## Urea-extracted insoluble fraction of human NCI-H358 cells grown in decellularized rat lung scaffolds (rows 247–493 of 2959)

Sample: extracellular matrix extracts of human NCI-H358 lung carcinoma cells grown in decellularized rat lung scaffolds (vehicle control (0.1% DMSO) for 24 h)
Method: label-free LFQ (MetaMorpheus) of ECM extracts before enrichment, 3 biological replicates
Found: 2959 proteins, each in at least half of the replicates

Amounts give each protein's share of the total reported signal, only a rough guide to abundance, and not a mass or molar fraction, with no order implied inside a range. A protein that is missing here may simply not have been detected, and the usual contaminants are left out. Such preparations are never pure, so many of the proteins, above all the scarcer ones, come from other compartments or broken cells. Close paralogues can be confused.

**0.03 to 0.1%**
gene_name,accession,name,organism,annotated_in
AARS1,P49588,"Alanine--tRNA ligase, cytoplasmic",Homo sapiens,cytoplasm and nucleus
ABCE1,P61221,ATP-binding cassette sub-family E member 1,Homo sapiens,cytoplasm and mitochondrion
ACSL3,O95573,Fatty acid CoA ligase Acsl3,Homo sapiens,mitochondrion and peroxisome
ACTB,P60709,"Actin, cytoplasmic 1",Homo sapiens,cytoplasm and cytoskeleton
AGR2,O95994,Anterior gradient protein 2 homolog,Homo sapiens,secreted and endoplasmic reticulum
Agrn,P25304,Agrin,Rattus norvegicus,synapse and cell membrane
AHCY,P23526,Adenosylhomocysteinase,Homo sapiens,cytoplasm and melanosome
ALDOA,P04075,Fructose-bisphosphate aldolase A,Homo sapiens,cytoplasm and myofibril
ANXA11,P50995,Annexin A11,Homo sapiens,cytoplasm and melanosome
ANXA2P2,A6NMY6,Putative annexin A2-like protein,Homo sapiens,secreted and extracellular space
ANXA3,P12429,Annexin A3,Homo sapiens,
API5,Q9BZZ5,Apoptosis inhibitor 5,Homo sapiens,nucleus and cytoplasm
APOE,P02649,Apolipoprotein E,Homo sapiens,secreted and extracellular space
ARFIP1,P53367,Arfaptin-1,Homo sapiens,Golgi
ARPC4,P59998,Actin-related protein 2/3 complex subunit 4,Homo sapiens,cytoplasm and cytoskeleton
ATIC,P31939,Bifunctional purine biosynthesis protein ATIC,Homo sapiens,cytoplasm and cytosol
ATP1B1,P05026,Sodium/potassium-transporting ATPase subunit beta-1,Homo sapiens,cell membrane and apical cell membrane
ATP5MG,O75964,"ATP synthase F(0) complex subunit g, mitochondrial",Homo sapiens,mitochondrion
ATP5PB,P24539,"ATP synthase peripheral stalk subunit b, mitochondrial",Homo sapiens,mitochondrion
Bgn,P47853,Biglycan,Rattus norvegicus,secreted and extracellular space
Bzw2,Q9WTT7,eIF5-mimic protein 1,Rattus norvegicus,cytoplasm
CAD,P27708,Multifunctional protein CAD,Homo sapiens,cytoplasm and nucleus
CAND1,Q86VP6,Cullin-associated NEDD8-dissociated protein 1,Homo sapiens,cytoplasm and nucleus
CAP1,Q01518,Adenylyl cyclase-associated protein 1,Homo sapiens,cell membrane
CAPN1,P07384,Calpain-1 catalytic subunit,Homo sapiens,cytoplasm and cell membrane
CAPZA1,P52907,F-actin-capping protein subunit alpha-1,Homo sapiens,cytoplasm and cytoskeleton
CBR1,P16152,Carbonyl reductase [NADPH] 1,Homo sapiens,cytoplasm
CCDC47,Q96A33,PAT complex subunit CCDC47,Homo sapiens,endoplasmic reticulum and rough endoplasmic reticulum membrane
CD109,Q6YHK3,CD109 antigen,Homo sapiens,cell membrane
CDC37,Q16543,Hsp90 co-chaperone Cdc37,Homo sapiens,cytoplasm
CDH1,P12830,Cadherin-1,Homo sapiens,cell junction and adherens junction
CDK1,P06493,Cyclin-dependent kinase 1,Homo sapiens,nucleus and cytoplasm
CFL1,P23528,Cofilin-1,Homo sapiens,nucleus and cytoplasm
CISD2,Q8N5K1,CDGSH iron-sulfur domain-containing protein 2,Homo sapiens,endoplasmic reticulum and mitochondrion
CLU,P10909,Clusterin,Homo sapiens,secreted and cytoplasm
COL18A1,P39060,Collagen alpha-1(XVIII) chain,Homo sapiens,secreted and extracellular space
COPS2,P61201,COP9 signalosome complex subunit 2,Homo sapiens,cytoplasm and nucleus
COPS4,Q9BT78,COP9 signalosome complex subunit 4,Homo sapiens,cytoplasm and nucleus
COPZ1,P61923,Coatomer subunit zeta-1,Homo sapiens,cytoplasm and Golgi
COX4I1,P13073,"Cytochrome c oxidase subunit 4 isoform 1, mitochondrial",Homo sapiens,mitochondrion
CPNE3,O75131,Copine-3,Homo sapiens,nucleus and cytoplasm
CSE1L,P55060,Exportin-2,Homo sapiens,cytoplasm and nucleus
CTNND2,Q9UQB3,Catenin delta-2,Homo sapiens,nucleus and cell junction
CTSD,P07339,Cathepsin D,Homo sapiens,lysosome and melanosome
CYC1,P08574,"Cytochrome c1, heme protein, mitochondrial",Homo sapiens,mitochondrion
DDOST,P39656,Dolichyl-diphosphooligosaccharide--protein glycosyltransferase 48 kDa subunit,Homo sapiens,endoplasmic reticulum
DDX17,Q92841,Probable ATP-dependent RNA helicase DDX17,Homo sapiens,nucleus and nucleolus
DDX42,Q86XP3,ATP-dependent RNA helicase DDX42,Homo sapiens,cytoplasm and nucleus
DDX46,Q7L014,Probable ATP-dependent RNA helicase DDX46,Homo sapiens,nucleus and cajal body
DHX15,O43143,ATP-dependent RNA helicase DHX15,Homo sapiens,nucleus and nucleolus
DIAPH1,O60610,Protein diaphanous homolog 1,Homo sapiens,cell membrane and cell projection
DNAJA1,P31689,DnaJ homolog subfamily A member 1,Homo sapiens,membrane and cytoplasm
DNAJA2,O60884,DnaJ homolog subfamily A member 2,Homo sapiens,membrane
DNAJB1,P25685,DnaJ homolog subfamily B member 1,Homo sapiens,cytoplasm and nucleus
DNM1L,O00429,Dynamin-1-like protein,Homo sapiens,cytoplasm and cytosol
DPM1,O60762,Dolichol-phosphate mannosyltransferase subunit 1,Homo sapiens,endoplasmic reticulum
DPT,Q07507,Dermatopontin,Homo sapiens,secreted and extracellular space
DRG1,Q9Y295,Developmentally-regulated GTP-binding protein 1,Homo sapiens,nucleus and cytoplasm
DSG2,Q14126,Desmoglein-2,Homo sapiens,cell membrane and cell junction
EFHD2,Q96C19,EF-hand domain-containing protein D2,Homo sapiens,membrane raft
EIF3B,P55884,Eukaryotic translation initiation factor 3 subunit B,Homo sapiens,cytoplasm and stress granule
EIF3C,Q99613,Eukaryotic translation initiation factor 3 subunit C,Homo sapiens,cytoplasm
EIF3E,P60228,Eukaryotic translation initiation factor 3 subunit E,Homo sapiens,cytoplasm and nucleus
EIF3F,O00303,Eukaryotic translation initiation factor 3 subunit F,Homo sapiens,cytoplasm
EIF4E,P06730,Eukaryotic translation initiation factor 4E,Homo sapiens,cytoplasm and p-body
EIF4G2,P78344,Eukaryotic translation initiation factor 4 gamma 2,Homo sapiens,
EMC1,Q8N766,ER membrane protein complex subunit 1,Homo sapiens,endoplasmic reticulum
EMD,P50402,Emerin,Homo sapiens,nucleus
EPHA2,P29317,Ephrin type-A receptor 2,Homo sapiens,cell membrane and cell projection
EPHX1,P07099,Epoxide hydrolase 1,Homo sapiens,microsome membrane and endoplasmic reticulum
ERLIN2,O94905,Erlin-2,Homo sapiens,endoplasmic reticulum
ERP44,Q9BS26,Endoplasmic reticulum resident protein 44,Homo sapiens,endoplasmic reticulum
ESYT1,Q9BSJ8,Extended synaptotagmin-1,Homo sapiens,endoplasmic reticulum and cell membrane
ETF1,P62495,Eukaryotic peptide chain release factor subunit 1,Homo sapiens,cytoplasm
ETFB,P38117,Electron transfer flavoprotein subunit beta,Homo sapiens,mitochondrion
FAM83H,Q6ZRV2,Protein FAM83H,Homo sapiens,cytoplasm and cytoskeleton
FARSB,Q9NSD9,Phenylalanine--tRNA ligase beta subunit,Homo sapiens,cytoplasm
FBN1,P35555,Fibrillin-1,Homo sapiens,secreted and extracellular space
FEN1,P39748,Flap endonuclease 1,Homo sapiens,nucleus and nucleolus
Fn1,P04937,Fibronectin,Rattus norvegicus,secreted and extracellular space
FN1,P02751,Fibronectin,Homo sapiens,secreted and extracellular space
FSCN1,Q16658,Fascin,Homo sapiens,cytoplasm and cytosol
FUBP1,Q96AE4,Far upstream element-binding protein 1,Homo sapiens,nucleus
FUBP3,Q96I24,Far upstream element-binding protein 3,Homo sapiens,nucleus
FUT8,Q9BYC5,"Alpha-(1,6)-fucosyltransferase",Homo sapiens,Golgi
G3BP1,Q13283,Ras GTPase-activating protein-binding protein 1,Homo sapiens,cytoplasm and cytosol
GART,P22102,Trifunctional purine biosynthetic protein adenosine-3,Homo sapiens,
GFPT1,Q06210,Glutamine--fructose-6-phosphate aminotransferase [isomerizing] 1,Homo sapiens,
GLS2,Q9UI32,"Glutaminase liver isoform, mitochondrial",Homo sapiens,mitochondrion
GOLGA5,Q8TBA6,Golgin subfamily A member 5,Homo sapiens,Golgi
GSN,P06396,Gelsolin,Homo sapiens,cytoplasm and cytoskeleton
HADHB,P55084,"Trifunctional enzyme subunit beta, mitochondrial",Homo sapiens,mitochondrion and endoplasmic reticulum
HK1,P19367,Hexokinase-1,Homo sapiens,mitochondrion and cytoplasm
HMOX2,P30519,Heme oxygenase 2,Homo sapiens,microsome membrane and endoplasmic reticulum
HNRNPA3,P51991,Heterogeneous nuclear ribonucleoprotein A3,Homo sapiens,nucleus
HNRNPF,P52597,Heterogeneous nuclear ribonucleoprotein F,Homo sapiens,nucleus and nucleoplasm
HNRNPH1,P31943,Heterogeneous nuclear ribonucleoprotein H,Homo sapiens,nucleus and nucleoplasm
HNRNPM,P52272,Heterogeneous nuclear ribonucleoprotein M,Homo sapiens,nucleus and nucleolus
HNRNPR,O43390,Heterogeneous nuclear ribonucleoprotein R,Homo sapiens,nucleus and microsome
HNRNPU,Q00839,Heterogeneous nuclear ribonucleoprotein U,Homo sapiens,nucleus and chromosome
HSP90AA1,P07900,Heat shock protein HSP 90-alpha,Homo sapiens,nucleus and cytoplasm
HSPD1,P10809,"60 kDa heat shock protein, mitochondrial",Homo sapiens,mitochondrion
HSPH1,Q92598,Heat shock protein 105 kDa,Homo sapiens,cytoplasm
IMPDH2,P12268,Inosine-5'-monophosphate dehydrogenase 2,Homo sapiens,cytoplasm and nucleus
IPO5,O00410,Importin-5,Homo sapiens,cytoplasm and nucleus
ITGAV,P06756,Integrin alpha-V,Homo sapiens,cell membrane and cell junction
ITGB1,P05556,Integrin beta-1,Homo sapiens,cell membrane and cell projection
KHDRBS1,Q07666,"KH domain-containing, RNA-binding, signal transduction-associated protein 1",Homo sapiens,nucleus and cytoplasm
KHSRP,Q92945,Far upstream element-binding protein 2,Homo sapiens,nucleus and cytoplasm
LAMB1,P07942,Laminin subunit beta-1,Homo sapiens,secreted and extracellular space
LARS1,Q9P2J5,"Leucine--tRNA ligase, cytoplasmic",Homo sapiens,cytoplasm
Lbr,O08984,Delta(14)-sterol reductase LBR,Rattus norvegicus,nucleus and cytoplasm
LCP1,P13796,Plastin-2,Homo sapiens,cytoplasm and cytoskeleton
LEMD2,Q8NC56,LEM domain-containing protein 2,Homo sapiens,nucleus and cytoplasm
LETM1,O95202,Mitochondrial proton/calcium exchanger protein,Homo sapiens,mitochondrion
LGALS3,P17931,Galectin-3,Homo sapiens,cytoplasm and nucleus
LMAN2,Q12907,Vesicular integral-membrane protein VIP36,Homo sapiens,endoplasmic reticulum and Golgi
LRRC59,Q96AG4,Leucine-rich repeat-containing protein 59,Homo sapiens,microsome membrane and endoplasmic reticulum
MACF1,Q9UPN3,"Microtubule-actin cross-linking factor 1, isoforms 1/2/3/4/5",Homo sapiens,cytoplasm and cytoskeleton
MAD2L1,Q13257,Mitotic spindle assembly checkpoint protein MAD2A,Homo sapiens,nucleus and chromosome
Map2k1,Q01986,Dual specificity mitogen-activated protein kinase kinase 1,Rattus norvegicus,cytoplasm and cytoskeleton
MARS1,P56192,"Methionine--tRNA ligase, cytoplasmic",Homo sapiens,cytoplasm and cytosol
MCM3,P25205,DNA replication licensing factor MCM3,Homo sapiens,nucleus and chromosome
MCM6,Q14566,DNA replication licensing factor MCM6,Homo sapiens,nucleus and chromosome
Mdh2,P04636,"Malate dehydrogenase, mitochondrial",Rattus norvegicus,mitochondrion
MFAP4,P55083,Microfibril-associated glycoprotein 4,Homo sapiens,secreted and extracellular space
MOGS,Q13724,Mannosyl-oligosaccharide glucosidase,Homo sapiens,endoplasmic reticulum
MSN,P26038,Moesin,Homo sapiens,cell membrane and cytoplasm
MTCH2,Q9Y6C9,Mitochondrial carrier homolog 2,Homo sapiens,mitochondrion
MTDH,Q86UE4,Protein LYRIC,Homo sapiens,endoplasmic reticulum and nucleus
MTHFD1,P11586,"C-1-tetrahydrofolate synthase, cytoplasmic",Homo sapiens,cytoplasm
MVP,Q14764,Major vault protein,Homo sapiens,cytoplasm and nucleus
NCLN,Q969V3,BOS complex subunit NCLN,Homo sapiens,endoplasmic reticulum
NDRG1,Q92597,Protein NDRG1,Homo sapiens,cytoplasm and cytosol
NDUFS3,O75489,"NADH dehydrogenase [ubiquinone] iron-sulfur protein 3, mitochondrial",Homo sapiens,mitochondrion
Nid2,B5DFC9,Nidogen-2,Rattus norvegicus,secreted and extracellular space
NOP58,Q9Y2X3,Nucleolar protein 58,Homo sapiens,nucleus and nucleolus
NPM1,P06748,Nucleophosmin,Homo sapiens,nucleus and nucleolus
NPNT,Q6UXI9,Nephronectin,Homo sapiens,secreted and extracellular space
NSF,P46459,Vesicle-fusing ATPase,Homo sapiens,cytoplasm
NSUN2,Q08J23,RNA cytosine C(5)-methyltransferase NSUN2,Homo sapiens,nucleus and nucleolus
NUP210,Q8TEM1,Nuclear pore membrane glycoprotein 210,Homo sapiens,nucleus and nuclear pore complex
NUP54,Q7Z3B4,Nucleoporin p54,Homo sapiens,nucleus and nuclear pore complex
NUP93,Q8N1F7,Nuclear pore complex protein Nup93,Homo sapiens,nucleus and nuclear pore complex
OCIAD2,Q56VL3,OCIA domain-containing protein 2,Homo sapiens,endosome and mitochondrion
Otub1,B2RYG6,Ubiquitin thioesterase OTUB1,Rattus norvegicus,cytoplasm
PAICS,P22234,Bifunctional phosphoribosylaminoimidazole carboxylase/phosphoribosylaminoimidazole succinocarboxamide synthetase,Homo sapiens,
PCBP1,Q15365,Poly(rC)-binding protein 1,Homo sapiens,nucleus and cytoplasm
PDCD6,O75340,Programmed cell death protein 6,Homo sapiens,endoplasmic reticulum and cytoplasmic vesicle
PGAM5,Q96HS1,"Serine/threonine-protein phosphatase PGAM5, mitochondrial",Homo sapiens,mitochondrion
Pklr,P12928,Pyruvate kinase PKLR,Rattus norvegicus,
Plcb3,Q99JE6,"1-phosphatidylinositol 4,5-bisphosphate phosphodiesterase beta-3",Rattus norvegicus,cytoplasm and membrane
PLIN3,O60664,Perilipin-3,Homo sapiens,lipid droplet and endosome membrane
PMFBP1,Q8TBY8,Polyamine-modulated factor 1-binding protein 1,Homo sapiens,cell projection and cilium
PPIA,P62937,Peptidyl-prolyl cis-trans isomerase A,Homo sapiens,cytoplasm and secreted
PPIB,P23284,Peptidyl-prolyl cis-trans isomerase B,Homo sapiens,virion and endoplasmic reticulum
PRPF19,Q9UMS4,Pre-mRNA-processing factor 19,Homo sapiens,nucleus and nucleoplasm
PRSS23,O95084,Serine protease 23,Homo sapiens,secreted
PSMC1,P62191,26S proteasome regulatory subunit 4,Homo sapiens,cytoplasm and nucleus
PSMC2,P35998,26S proteasome regulatory subunit 7,Homo sapiens,cytoplasm
PSMC4,P43686,26S proteasome regulatory subunit 6B,Homo sapiens,cytoplasm and nucleus
PSMC6,P62333,26S proteasome regulatory subunit 10B,Homo sapiens,cytoplasm and nucleus
PSMD3,O43242,26S proteasome non-ATPase regulatory subunit 3,Homo sapiens,
PSME1,Q06323,Proteasome activator complex subunit 1,Homo sapiens,
PSME2,Q9UL46,Proteasome activator complex subunit 2,Homo sapiens,
Pspc1,Q4KLH4,Paraspeckle component 1,Rattus norvegicus,nucleus and nucleolus
PYCR1,P32322,"Pyrroline-5-carboxylate reductase 1, mitochondrial",Homo sapiens,mitochondrion
RAB14,P61106,Ras-related protein Rab-14,Homo sapiens,recycling endosome and early endosome membrane
RAB2A,P61019,Ras-related protein Rab-2A,Homo sapiens,endoplasmic reticulum and melanosome
RACK1,P63244,Small ribosomal subunit protein RACK1,Homo sapiens,cell membrane and cytoplasm
RALB,P11234,Ras-related protein Ral-B,Homo sapiens,cell membrane and midbody
RARS1,P54136,"Arginine--tRNA ligase, cytoplasmic",Homo sapiens,cytoplasm and cytosol
RBM12B,Q8IXT5,RNA-binding protein 12B,Homo sapiens,
RBM14,Q96PK6,RNA-binding protein 14,Homo sapiens,nucleus and nucleolus
RPL13,P26373,Large ribosomal subunit protein eL13,Homo sapiens,cytoplasm
RPL23,P62829,Large ribosomal subunit protein uL14,Homo sapiens,cytoplasm
RPL26,P61254,Large ribosomal subunit protein uL24,Homo sapiens,cytoplasm
Rpl35a,P04646,Large ribosomal subunit protein eL33,Rattus norvegicus,cytoplasm
RPL6,Q02878,Large ribosomal subunit protein eL6,Homo sapiens,cytoplasm and cytosol
RPS13,P62277,Small ribosomal subunit protein uS15,Homo sapiens,cytoplasm and nucleus
Rps14,P13471,Small ribosomal subunit protein uS11,Rattus norvegicus,cytoplasm and nucleus
RPS17,P08708,Small ribosomal subunit protein eS17,Homo sapiens,cytoplasm and nucleus
RPS6,P62753,Small ribosomal subunit protein eS6,Homo sapiens,cytoplasm and nucleus
RRBP1,Q9P2E9,Ribosome-binding protein 1,Homo sapiens,endoplasmic reticulum
RSL1D1,O76021,Ribosomal L1 domain-containing protein 1,Homo sapiens,nucleus and nucleolus
RTN4,Q9NQC3,Reticulon-4,Homo sapiens,endoplasmic reticulum and cell membrane
SCAMP3,O14828,Secretory carrier-associated membrane protein 3,Homo sapiens,membrane
SCFD1,Q8WVM8,Sec1 family domain-containing protein 1,Homo sapiens,cytoplasm and endoplasmic reticulum
SCRIB,Q14160,Protein scribble homolog,Homo sapiens,cell membrane and cell junction
SDHA,P31040,"Succinate dehydrogenase [ubiquinone] flavoprotein subunit, mitochondrial",Homo sapiens,mitochondrion
SEPTIN2,Q15019,Septin-2,Homo sapiens,cytoplasm and cytoskeleton
SEPTIN9,Q9UHD8,Septin-9,Homo sapiens,cytoplasm and cytoskeleton
SERPINB5,P36952,Serpin B5,Homo sapiens,secreted and extracellular space
SFN,P31947,14-3-3 protein sigma,Homo sapiens,cytoplasm and nucleus
SFXN3,Q9BWM7,Sideroflexin-3,Homo sapiens,mitochondrion
SHMT2,P34897,"Serine hydroxymethyltransferase, mitochondrial",Homo sapiens,mitochondrion and cytoplasm
SLC25A3,Q00325,Solute carrier family 25 member 3,Homo sapiens,mitochondrion
SMARCA5,O60264,SWI/SNF-related matrix-associated actin-dependent regulator of chromatin subfamily A member 5,Homo sapiens,nucleus and chromosome
SND1,Q7KZF4,Staphylococcal nuclease domain-containing protein 1,Homo sapiens,cytoplasm and nucleus
Snrnp200,F1LNJ2,U5 small nuclear ribonucleoprotein 200 kDa helicase,Rattus norvegicus,nucleus
SNX1,Q13596,Sorting nexin-1,Homo sapiens,endosome membrane and Golgi
SNX2,O60749,Sorting nexin-2,Homo sapiens,early endosome membrane and cell projection
SNX6,Q9UNH7,Sorting nexin-6,Homo sapiens,early endosome and early endosome membrane
SPCS2,Q15005,Signal peptidase complex subunit 2,Homo sapiens,endoplasmic reticulum
SRP54,P61011,Signal recognition particle subunit SRP54,Homo sapiens,nucleus and cytoplasm
SRP68,Q9UHB9,Signal recognition particle subunit SRP68,Homo sapiens,cytoplasm and nucleus
SRP72,O76094,Signal recognition particle subunit SRP72,Homo sapiens,cytoplasm and endoplasmic reticulum
SSBP1,Q04837,"Single-stranded DNA-binding protein, mitochondrial",Homo sapiens,mitochondrion
SSR1,P43307,Translocon-associated protein subunit alpha,Homo sapiens,endoplasmic reticulum
SSR4,P51571,Translocon-associated protein subunit delta,Homo sapiens,endoplasmic reticulum
STT3A,P46977,Dolichyl-diphosphooligosaccharide--protein glycosyltransferase subunit STT3A,Homo sapiens,endoplasmic reticulum
STT3B,Q8TCJ2,Dolichyl-diphosphooligosaccharide--protein glycosyltransferase subunit STT3B,Homo sapiens,endoplasmic reticulum
SUGT1,Q9Y2Z0,Protein SGT1 homolog,Homo sapiens,cytoplasm and nucleus
SURF4,O15260,Surfeit locus protein 4,Homo sapiens,endoplasmic reticulum and Golgi
SYNE2,Q8WXH0,Nesprin-2,Homo sapiens,nucleus and sarcoplasmic reticulum membrane
TACSTD2,P09758,Tumor-associated calcium signal transducer 2,Homo sapiens,membrane
TAGLN2,P37802,Transgelin-2,Homo sapiens,
TKT,P29401,Transketolase,Homo sapiens,
TMED10,P49755,Transmembrane emp24 domain-containing protein 10,Homo sapiens,endoplasmic reticulum and Golgi
TMEM43,Q9BTV4,Transmembrane protein 43,Homo sapiens,endoplasmic reticulum and nucleus
TMPO,P42167,"Lamina-associated polypeptide 2, isoforms beta/gamma",Homo sapiens,nucleus and cytoplasm
TMX1,Q9H3N1,Thioredoxin-related transmembrane protein 1,Homo sapiens,endoplasmic reticulum and mitochondrion
TNFAIP2,Q03169,Tumor necrosis factor alpha-induced protein 2,Homo sapiens,
TNPO1,Q92973,Transportin-1,Homo sapiens,cytoplasm and nucleus
TPR,P12270,Nucleoprotein TPR,Homo sapiens,nucleus and nuclear pore complex
TRA2B,P62995,Transformer-2 protein homolog beta,Homo sapiens,nucleus
TRIM16,O95361,Tripartite motif-containing protein 16,Homo sapiens,cytoplasm
TUBA4A,P68366,Tubulin alpha-4A chain,Homo sapiens,cytoplasm and cytoskeleton
TUBB3,Q13509,Tubulin beta-3 chain,Homo sapiens,cytoplasm and cytoskeleton
TUBB4B,P68371,Tubulin beta-4B chain,Homo sapiens,cytoplasm and cytoskeleton
TUFM,P49411,"Elongation factor Tu, mitochondrial",Homo sapiens,mitochondrion
TXNDC5,Q8NBS9,Thioredoxin domain-containing protein 5,Homo sapiens,endoplasmic reticulum
UBE2K,P61086,Ubiquitin-conjugating enzyme E2 K,Homo sapiens,cytoplasm
UGDH,O60701,UDP-glucose 6-dehydrogenase,Homo sapiens,
UGGT1,Q9NYU2,UDP-glucose:glycoprotein glucosyltransferase 1,Homo sapiens,endoplasmic reticulum
UGP2,Q16851,UTP--glucose-1-phosphate uridylyltransferase,Homo sapiens,cytoplasm
UPF1,Q92900,Regulator of nonsense transcripts 1,Homo sapiens,cytoplasm and p-body
UQCRC2,P22695,"Cytochrome b-c1 complex subunit 2, mitochondrial",Homo sapiens,mitochondrion
VAT1,Q99536,Synaptic vesicle membrane protein VAT-1 homolog,Homo sapiens,cytoplasm and mitochondrion
VDAC1,P21796,Non-selective voltage-gated ion channel VDAC1,Homo sapiens,mitochondrion and cell membrane
Vdac2,P81155,Non-selective voltage-gated ion channel VDAC2,Rattus norvegicus,mitochondrion and membrane
Xpnpep2,Q99MA2,Xaa-Pro aminopeptidase 2,Rattus norvegicus,cell membrane
YWHAB,P31946,14-3-3 protein beta/alpha,Homo sapiens,cytoplasm and melanosome
YWHAE,P62258,14-3-3 protein epsilon,Homo sapiens,nucleus and cytoplasm
YWHAG,P61981,14-3-3 protein gamma,Homo sapiens,cytoplasm and cytosol
Ywhah,P68511,14-3-3 protein eta,Rattus norvegicus,cytoplasm
ZNF326,Q5BKZ1,DBIRD complex subunit ZNF326,Homo sapiens,nucleus